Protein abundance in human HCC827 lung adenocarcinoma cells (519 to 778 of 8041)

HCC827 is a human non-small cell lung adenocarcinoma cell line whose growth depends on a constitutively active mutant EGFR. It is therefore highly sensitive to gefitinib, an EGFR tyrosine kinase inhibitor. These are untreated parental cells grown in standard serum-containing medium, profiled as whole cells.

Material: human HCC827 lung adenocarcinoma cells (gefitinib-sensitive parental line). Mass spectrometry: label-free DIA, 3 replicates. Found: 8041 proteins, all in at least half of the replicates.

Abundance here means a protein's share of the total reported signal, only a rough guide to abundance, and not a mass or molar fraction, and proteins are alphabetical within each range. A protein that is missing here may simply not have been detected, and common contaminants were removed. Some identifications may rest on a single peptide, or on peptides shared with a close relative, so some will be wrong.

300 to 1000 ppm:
Gene	Accession	Protein
AAR2	Q9Y312	Protein AAR2 homolog
ABRACL	Q9P1F3	Costars family protein ABRACL
AGRN	O00468	Agrin
ALDOC	P09972	Fructose-bisphosphate aldolase C
ALYREF	Q86V81	THO complex subunit 4
ANKRD13C	Q8N6S4	Ankyrin repeat domain-containing protein 13C
ANLN	Q9NQW6	Anillin
API5	Q9BZZ5	Apoptosis inhibitor 5
APMAP	Q9HDC9	Adipocyte plasma membrane-associated protein
ARPC2	O15144	Actin-related protein 2/3 complex subunit 2
AVL9	Q8NBF6	Late secretory pathway protein AVL9 homolog
BAIAP2L1	Q9UHR4	BAR/IMD domain-containing adapter protein 2-like 1
BSG	P35613	Basigin
BUB3	O43684	Mitotic checkpoint protein BUB3
CAAP1	Q9H8G2	Caspase activity and apoptosis inhibitor 1
CBL	P22681	E3 ubiquitin-protein ligase CBL
CDC20	Q12834	Cell division cycle protein 20 homolog
CNN2	Q99439	Calponin-2
COPB1	P53618	Coatomer subunit beta
CORO1C	Q9ULV4	Coronin-1C
COTL1	Q14019	Coactosin-like protein
CSTB	P04080	Cystatin-B
CUL4B	Q13620	Cullin-4B
DBN1	Q16643	Drebrin
DHCR24	Q15392	Delta(24)-sterol reductase
DHX15	O43143	ATP-dependent RNA helicase DHX15
DHX57	Q6P158	Putative ATP-dependent RNA helicase DHX57
DNM1L	O00429	Dynamin-1-like protein
DSTN	P60981	Destrin
EEF1B2	P24534	Elongation factor 1-beta
EIF3D	O15371	Eukaryotic translation initiation factor 3 subunit D
EIF3I	Q13347	Eukaryotic translation initiation factor 3 subunit I
FAM98A	Q8NCA5	Protein FAM98A
FUBP3	Q96I24	Far upstream element-binding protein 3
GLG1	Q92896	Golgi apparatus protein 1
GOT2	P00505	Aspartate aminotransferase, mitochondrial
H2AC4/H2AC25/H2AC6	P04908	Histone H2A type 1-B/E
HACD3	Q9P035	Very-long-chain (3R)-3-hydroxyacyl-CoA dehydratase 3
HDGF	P51858	Hepatoma-derived growth factor
HNRNPA0	Q13151	Heterogeneous nuclear ribonucleoprotein A0
HNRNPAB	Q99729	Heterogeneous nuclear ribonucleoprotein A/B
HUWE1	Q7Z6Z7	E3 ubiquitin-protein ligase HUWE1
ILF3	Q12906	Interleukin enhancer-binding factor 3
ITGA2	P17301	Integrin alpha-2
LGALS3	P17931	Galectin-3
LMNB1	P20700	Lamin-B1
LPCAT1	Q8NF37	Lysophosphatidylcholine acyltransferase 1
LRBA	P50851	Lipopolysaccharide-responsive and beige-like anchor protein
LRRC59	Q96AG4	Leucine-rich repeat-containing protein 59
MAPK3	P27361	Mitogen-activated protein kinase 3
MDH1	P40925	Malate dehydrogenase, cytoplasmic
MID1	O15344	E3 ubiquitin-protein ligase Midline-1
MTERF3	Q96E29	Transcription termination factor 3, mitochondrial
MTFP1	Q9UDX5	Mitochondrial fission process protein 1
MYH10	P35580	Myosin-10
MYL9	P24844	Myosin regulatory light polypeptide 9
MYO1B	O43795	Unconventional myosin-Ib
NBAS	A2RRP1	NBAS subunit of NRZ tethering complex
NDC80	O14777	Kinetochore protein NDC80 homolog
NFYB	P25208	Nuclear transcription factor Y subunit beta
NPEPPS	P55786	Puromycin-sensitive aminopeptidase
NSFL1C	Q9UNZ2	NSFL1 cofactor p47
PBDC1	Q9BVG4	Protein PBDC1
PDHA1	P08559	Pyruvate dehydrogenase E1 component subunit alpha, somatic form, mitochondrial
PGM2	Q96G03	Phosphopentomutase
PHGDH	O43175	D-3-phosphoglycerate dehydrogenase
PPHLN1	Q8NEY8	Periphilin-1
PPP1CA	P62136	Serine/threonine-protein phosphatase PP1-alpha catalytic subunit
PRPF19	Q9UMS4	Pre-mRNA-processing factor 19
PTPN6	P29350	Tyrosine-protein phosphatase non-receptor type 6
RAB1A	P62820	Ras-related protein Rab-1A
RAB2A	P61019	Ras-related protein Rab-2A
RANBP1	P43487	Ran-specific GTPase-activating protein
RAP1A	P62834	Ras-related protein Rap-1A
RBM12	Q9NTZ6	RNA-binding protein 12
RBM19	Q9Y4C8	Probable RNA-binding protein 19
RPL17	P18621	Large ribosomal subunit protein uL22
RPL26	P61254	Large ribosomal subunit protein uL24
RPL28	P46779	Large ribosomal subunit protein eL28
RPL34	P49207	Large ribosomal subunit protein eL34
RPL35	P42766	Large ribosomal subunit protein uL29
RPN2	P04844	Dolichyl-diphosphooligosaccharide--protein glycosyltransferase subunit 2
RPS14	P62263	Small ribosomal subunit protein uS11
RPS23	P62266	Small ribosomal subunit protein uS12
RPS29	P62273	Small ribosomal subunit protein uS14
SDHA	P31040	Succinate dehydrogenase [ubiquinone] flavoprotein subunit, mitochondrial
SLC2A1	P11166	Solute carrier family 2, facilitated glucose transporter member 1
SMPD4	Q9NXE4	Sphingomyelin phosphodiesterase 4
SOX12	O15370	Transcription factor SOX-12
SPCS2	Q15005	Signal peptidase complex subunit 2
SPTAN1	Q13813	Spectrin alpha chain, non-erythrocytic 1
SRSF1	Q07955	Serine/arginine-rich splicing factor 1
SRSF9	Q13242	Serine/arginine-rich splicing factor 9
SSR4	P51571	Translocon-associated protein subunit delta
SSRP1	Q08945	FACT complex subunit SSRP1
STRBP	Q96SI9	Spermatid perinuclear RNA-binding protein
TBCA	O75347	Tubulin-specific chaperone A
TMPO	P42166	Lamina-associated polypeptide 2, isoform alpha
TPM3	P06753	Tropomyosin alpha-3 chain
TRAP1	Q12931	Heat shock protein 75 kDa, mitochondrial
TRMT1L	Q7Z2T5	tRNA (guanine(27)-N(2))-dimethyltransferase
UBE2O	Q9C0C9	(E3-independent) E2 ubiquitin-conjugating enzyme
VIM	P08670	Vimentin
WDR1	O75083	WD repeat-containing protein 1
YBX3	P16989	Y-box-binding protein 3
YWHAH	Q04917	14-3-3 protein eta

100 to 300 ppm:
Symbol	Accession	Description
AARS1	P49588	Alanine--tRNA ligase, cytoplasmic
ABCB7	O75027	Iron-sulfur clusters transporter ABCB7, mitochondrial
ADAR	P55265	Double-stranded RNA-specific adenosine deaminase
AGR2	O95994	Anterior gradient protein 2 homolog
AKAP9	Q99996	A-kinase anchor protein 9
ANXA4	P09525	Annexin A4
AP2B1	P63010	AP-2 complex subunit beta
APEX1	P27695	DNA repair nuclease/redox regulator APEX1
ARL8B	Q9NVJ2	ADP-ribosylation factor-like protein 8B
ARMCX3	Q9UH62	Armadillo repeat-containing X-linked protein 3
ATP2A2	P16615	Sarcoplasmic/endoplasmic reticulum calcium ATPase 2
ATP6V0A2	Q9Y487	V-type proton ATPase 116 kDa subunit a 2
BANF1	O75531	Barrier-to-autointegration factor
BRK1	Q8WUW1	Protein BRICK1
C1QBP	Q07021	Complement component 1 Q subcomponent-binding protein, mitochondrial
CAD	P27708	Multifunctional protein CAD
CANX	P27824	Calnexin
CAPZA1	P52907	F-actin-capping protein subunit alpha-1
CARHSP1	Q9Y2V2	Calcium-regulated heat-stable protein 1
CAVIN1	Q6NZI2	Caveolae-associated protein 1
CBX5	P45973	Chromobox protein homolog 5
CDC37	Q16543	Hsp90 co-chaperone Cdc37
CDK11B	P21127	Cyclin-dependent kinase 11B
CDK4	P11802	Cyclin-dependent kinase 4
CDKN2A	P42771	Cyclin-dependent kinase inhibitor 2A
CENPF	P49454	Centromere protein F
CLASP1	Q7Z460	CLIP-associating protein 1
COPA	P53621	Coatomer subunit alpha
CRYZ	Q08257	Quinone oxidoreductase
CS	O75390	Citrate synthase, mitochondrial
CTNNA2	P26232	Catenin alpha-2
CTNNB1	P35222	Catenin beta-1
CTSD	P07339	Cathepsin D
CYCS	P99999	Cytochrome c
DARS1	P14868	Aspartate--tRNA ligase, cytoplasmic
DDOST	P39656	Dolichyl-diphosphooligosaccharide--protein glycosyltransferase 48 kDa subunit
DDX1	Q92499	ATP-dependent RNA helicase DDX1
DERPC	P0CG12	Decreased expression in renal and prostate cancer protein
DLST	P36957	Dihydrolipoyllysine-residue succinyltransferase component of 2-oxoglutarate dehydrogenase complex, mitochondrial
DNMT1	P26358	DNA (cytosine-5)-methyltransferase 1
DOCK5	Q9H7D0	Dedicator of cytokinesis protein 5
DPYSL2	Q16555	Dihydropyrimidinase-related protein 2
DTNB	O60941	Dystrobrevin beta
ECH1	Q13011	Delta(3,5)-Delta(2,4)-dienoyl-CoA isomerase, mitochondrial
EDC4	Q6P2E9	Enhancer of mRNA-decapping protein 4
EFTUD2	Q15029	116 kDa U5 small nuclear ribonucleoprotein component
EIF2A	Q9BY44	Eukaryotic translation initiation factor 2A
EIF3C	Q99613	Eukaryotic translation initiation factor 3 subunit C
EIF6	P56537	Eukaryotic translation initiation factor 6
ERP29	P30040	Endoplasmic reticulum resident protein 29
EXOSC2	Q13868	Exosome complex component RRP4
FAM133B	Q5BKY9	Protein FAM133B
FAM98C	Q17RN3	Protein FAM98C
FANCI	Q9NVI1	Fanconi anemia group I protein
FUBP1	Q96AE4	Far upstream element-binding protein 1
G3BP2	Q9UN86	Ras GTPase-activating protein-binding protein 2
GALNT7	Q86SF2	N-acetylgalactosaminyltransferase 7
GAR1	Q9NY12	H/ACA ribonucleoprotein complex subunit 1
GLOD4	Q9HC38	Glyoxalase domain-containing protein 4
GLS	O94925	Glutaminase kidney isoform, mitochondrial
GMPS	P49915	GMP synthase [glutamine-hydrolyzing]
GRPEL1	Q9HAV7	GrpE protein homolog 1, mitochondrial
HOOK1	Q9UJC3	Protein Hook homolog 1
IARS1	P41252	Isoleucine--tRNA ligase, cytoplasmic
INPP4A	Q96PE3	Inositol polyphosphate-4-phosphatase type I A
IPO5	O00410	Importin-5
ITGB1	P05556	Integrin beta-1
JUP	P14923	Junction plakoglobin
KDM2A	Q9Y2K7	Lysine-specific demethylase 2A
LAMA5	O15230	Laminin subunit alpha-5
LASP1	Q14847	LIM and SH3 domain protein 1
LMO7	Q8WWI1	LIM domain only protein 7
MAP7	Q14244	Ensconsin
MATR3	P43243	Matrin-3
MCM5	P33992	DNA replication licensing factor MCM5
MCM7	P33993	DNA replication licensing factor MCM7
MTA1	Q13330	Metastasis-associated protein MTA1
MTHFS	P49914	5-formyltetrahydrofolate cyclo-ligase
MTX2	O75431	Metaxin-2
MYO9B	Q13459	Unconventional myosin-IXb
NAE1	Q13564	NEDD8-activating enzyme E1 regulatory subunit
NANS	Q9NR45	N-acetylneuraminate-9-phosphate synthase
NAP1L1	P55209	Nucleosome assembly protein 1-like 1
NARS1	O43776	Asparagine--tRNA ligase, cytoplasmic
NDUFAF7	Q7L592	Protein arginine methyltransferase NDUFAF7, mitochondrial
NEDD4L	Q96PU5	E3 ubiquitin-protein ligase NEDD4-like
NIT2	Q9NQR4	Omega-amidase NIT2
NKRF	O15226	NF-kappa-B-repressing factor
NT5E	P21589	5'-nucleotidase
NUMA1	Q14980	Nuclear mitotic apparatus protein 1
NUP210	Q8TEM1	Nuclear pore membrane glycoprotein 210
NUTF2	P61970	Nuclear transport factor 2
OAT	P04181	Ornithine aminotransferase, mitochondrial
OCIAD1	Q9NX40	OCIA domain-containing protein 1
ORC3	Q9UBD5	Origin recognition complex subunit 3
PIR	O00625	Pirin
POLD3	Q15054	DNA polymerase delta subunit 3
POTEF	A5A3E0	POTE ankyrin domain family member F
PPP1CB	P62140	Serine/threonine-protein phosphatase PP1-beta catalytic subunit
PPP2R1B	P30154	Serine/threonine-protein phosphatase 2A 65 kDa regulatory subunit A beta isoform
PPP5C	P53041	Serine/threonine-protein phosphatase 5
PRDX3	P30048	Thioredoxin-dependent peroxide reductase, mitochondrial
PRDX4	Q13162	Peroxiredoxin-4
PRDX5	P30044	Peroxiredoxin-5, mitochondrial
PRKDC	P78527	DNA-dependent protein kinase catalytic subunit
PRMT5	O14744	Protein arginine N-methyltransferase 5
PSAT1	Q9Y617	Phosphoserine aminotransferase
PSMA1	P25786	Proteasome subunit alpha type-1
PSMA6	P60900	Proteasome subunit alpha type-6
PSMC2	P35998	26S proteasome regulatory subunit 7
PSMD8	P48556	26S proteasome non-ATPase regulatory subunit 8
RAB27B	O00194	Ras-related protein Rab-27B
RAB5C	P51148	Ras-related protein Rab-5C
RPA1	P27694	Replication protein A 70 kDa DNA-binding subunit
RPIA	P49247	Ribose-5-phosphate isomerase
RPL35A	P18077	Large ribosomal subunit protein eL33
RPL39/RPL39P5	P62891	Large ribosomal subunit protein eL39
RPRD1B	Q9NQG5	Regulation of nuclear pre-mRNA domain-containing protein 1B
RPS15A	P62244	Small ribosomal subunit protein uS8
RPS16	P62249	Small ribosomal subunit protein uS9
RPS17	P08708	Small ribosomal subunit protein eS17
SFXN4	Q6P4A7	Sideroflexin-4
SLC25A6	P12236	ADP/ATP translocase 3
SMARCA5	O60264	SWI/SNF-related matrix-associated actin-dependent regulator of chromatin subfamily A member 5
SMS	P52788	Spermine synthase
SMU1	Q2TAY7	WD40 repeat-containing protein SMU1
SMURF2	Q9HAU4	E3 ubiquitin-protein ligase SMURF2
SNRPD3	P62318	Small nuclear ribonucleoprotein Sm D3
SNRPE	P62304	Small nuclear ribonucleoprotein E
SNRPGP15/SNRPG	A8MWD9	Putative small nuclear ribonucleoprotein G-like protein 15
SNX2	O60749	Sorting nexin-2
SOD1	P00441	Superoxide dismutase [Cu-Zn]
SRRM2	Q9UQ35	Serine/arginine repetitive matrix protein 2
SSBP1	Q04837	Single-stranded DNA-binding protein, mitochondrial
STAT1	P42224	Signal transducer and activator of transcription 1-alpha/beta
STIP1	P31948	Stress-induced-phosphoprotein 1
TALDO1	P37837	Transaldolase
TES	Q9UGI8	Testin
TFRC	P02786	Transferrin receptor protein 1
TGM2	P21980	Protein-glutamine gamma-glutamyltransferase 2
TMED9	Q9BVK6	Transmembrane emp24 domain-containing protein 9
TPP2	P29144	Tripeptidyl-peptidase 2
TRPC6	Q9Y210	Short transient receptor potential channel 6
TRRAP	Q9Y4A5	Transformation/transcription domain-associated protein
UBE2K	P61086	Ubiquitin-conjugating enzyme E2 K
UBTF	P17480	Nucleolar transcription factor 1
UCHL3	P15374	Ubiquitin carboxyl-terminal hydrolase isozyme L3
UCHL5	Q9Y5K5	Ubiquitin carboxyl-terminal hydrolase isozyme L5
URB1	O60287	Nucleolar pre-ribosomal-associated protein 1
UTP4	Q969X6	U3 small nucleolar RNA-associated protein 4 homolog
VCL	P18206	Vinculin
VIRMA	Q69YN4	Protein virilizer homolog
XPOT	O43592	Exportin-T
ZDHHC5	Q9C0B5	Palmitoyltransferase ZDHHC5